Title: Saccharomyces cerevisiae PRP21 Pre-mRNA-splicing factor PRP21

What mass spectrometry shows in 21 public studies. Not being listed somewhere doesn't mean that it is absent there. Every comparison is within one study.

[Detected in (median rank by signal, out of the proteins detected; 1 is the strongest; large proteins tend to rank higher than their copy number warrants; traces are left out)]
  cultured cells; #2100 of 4000 (15 studies, middle half 1900 to 2500)

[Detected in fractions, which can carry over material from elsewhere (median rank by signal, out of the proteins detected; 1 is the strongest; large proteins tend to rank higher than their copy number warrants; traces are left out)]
  cultured cells, chromatin; #800 of 4600 (1 study)
  cultured cells, nucleus; #780 of 3400 (1 study)

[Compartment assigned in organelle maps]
  nucleus; yeast cells

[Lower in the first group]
  tunicamycin (4 h) vs untreated, in wild-type Saccharomyces cerevisiae cells grown in SCD medium: 1.9-fold (n=4)

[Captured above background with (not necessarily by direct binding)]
  FLAG-tagged Jlp2 pull-down vs HA-tagged Jlp2 control, in anti-FLAG pull-downs from Saccharomyces cerevisiae cells: 5.2-fold (n=4)

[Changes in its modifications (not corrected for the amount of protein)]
  S250 phosphorylation (P32524): 8 days of starvation vs exponential growth, both untreated, in Saccharomyces cerevisiae cells grown in SD medium: 2.1-fold higher (n=3)